gamA, Glucosamine-6-phosphate deaminase 2, Bacillus subtilis

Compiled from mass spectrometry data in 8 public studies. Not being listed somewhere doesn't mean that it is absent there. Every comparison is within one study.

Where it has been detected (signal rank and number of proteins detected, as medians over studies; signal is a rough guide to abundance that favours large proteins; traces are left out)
* pellicle biofilm; #970 of 2500 (1 study)
* cultured cells; #880 of 1700 (6 studies, 820 to 1200)
* spores and germinating cells; #1000 of 1500 (1 study)

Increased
* 15 min at 54 °C vs before heat shock, ymcA deletion [Bacillus subtilis cultures grown in LB medium at 37 °C]: 3× (n=3)
* 30 min at 54 °C vs before heat shock, ymcA deletion [Bacillus subtilis cultures grown in LB medium at 37 °C]: 3.4× (n=3)
* 60 min at 54 °C vs before heat shock, ymcA deletion [Bacillus subtilis cultures grown in LB medium at 37 °C]: 3.5× (n=3)

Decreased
* 3% ethanol (60 min) vs untreated, in stressosome deletion strain [Bacillus subtilis PY79 cells with clean deletion of rsbRA-rsbS and all other stressosome components]: quantified only in Deletion untreated (n=3)
* 3% ethanol (60 min) vs untreated, in rsbRA/rsbS stop-codon strain [Bacillus subtilis PY79 cells with stop codons in rsbRA and rsbS and deletion of other stressosome components]: quantified only in Stop untreated (n=3)
* ymcA deletion vs wild type, late exponential phase [Bacillus subtilis 168 cells grown in LB]: 2.3× (n=4)
* 20 h vs 8 h of biofilm growth [pellicle biofilm of Bacillus subtilis NCIB 3610]: 3.7× (n=3)
* 32 h vs 8 h of biofilm growth [pellicle biofilm of Bacillus subtilis NCIB 3610]: 7× (n=3)